== pdx-4 (pyridoxal 5'-phosphate synthase), Neurospora crassa ==

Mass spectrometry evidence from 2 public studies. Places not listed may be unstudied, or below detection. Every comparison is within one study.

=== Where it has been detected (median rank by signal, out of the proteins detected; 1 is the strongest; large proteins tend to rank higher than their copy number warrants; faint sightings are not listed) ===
cultured cells | rank 570 of 3600 (1 study)
conidia | rank 1200 of 3600 (1 study)
mycelium | rank 1500 of 3600 (1 study)